PYGO1 (Pygopus homolog 1) in Homo sapiens

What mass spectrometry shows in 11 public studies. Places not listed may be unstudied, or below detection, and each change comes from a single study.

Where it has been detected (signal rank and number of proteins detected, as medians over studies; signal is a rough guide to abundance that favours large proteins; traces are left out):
* neural progenitor cells  #3100 of 5700 (1 study)
* neurons  #4000 of 5800 (1 study)

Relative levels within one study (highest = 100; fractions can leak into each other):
* CAL-51 cells 100, MDA-MB-157 cells 94, HCC1143 cells 62, HCC38 cells 56, down to MCF7 cells 22
* BT-549 cells 100, MDA-MB-231 cells 96, SUM185PE cells 77, HCC1599 cells 64, down to MDA-MB-468 cells 43

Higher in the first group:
* human IMR90 lung fibroblasts; 8 uM Bortezomib (4 h) vs untreated, senescent cells: 2.2x (n=4)
* immortalized human KM155C25 skeletal muscle satellite cells; differentiation day 2 (48 h) vs proliferating myoblasts (day -1): 1.3x (n=3)
* human induced pluripotent stem cell-derived retinal pigment epithelium monolayers; 12 h after enzymatic dissociation vs undissociated monolayer: 1.4x (n=3)
* human induced pluripotent stem cell-derived retinal pigment epithelium monolayers; 48 h after enzymatic dissociation vs undissociated monolayer: 1.5x (n=3)

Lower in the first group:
* intact dorsal forebrain-enriched telencephalic organoids grown from human H9 embryonic stem cells; day 60 vs day 40: 1.4x (n=3)
* intact dorsal forebrain-enriched telencephalic organoids grown from human H9 embryonic stem cells; day 90 vs day 60: 1.3x (n=3)

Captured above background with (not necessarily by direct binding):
* co-immunoprecipitations from human A549-ACE2 cells; anti-SND1 pull-down vs IgG, uninfected cells: 16x (n=2)
* co-immunoprecipitations from human A549-ACE2 cells; anti-SND1 pull-down vs IgG, SARS-CoV-2 infected cells: 11x (n=2)
* anti-V5 pull-downs from human HAP1 cells; GSE1-V5 pull-down vs untagged control pull-down, both etoposide-treated: 2.7x (n=3)
* APEX proximity-labelling streptavidin pull-downs from human HEK293 cells expressing mu-opioid receptor; EYA4-APEX vs cytosolic APEX: 8.1x (n=3)

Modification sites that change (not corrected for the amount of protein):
* K321 acetylation (Q9Y3Y4): human JJN3 multiple myeloma cells; KANSL2 knockout vs wild type: 1.9x higher (n=4)
* S34 phosphorylation (Q9Y3Y4): human pluripotent stem cells differentiating into cerebral organoids; 4 days vs 0 min of differentiation: 2.7x higher (n=4)
* S34 phosphorylation (Q9Y3Y4): human pluripotent stem cells differentiating into cerebral organoids; 8 days vs 0 min of differentiation: 4.9x higher (n=4)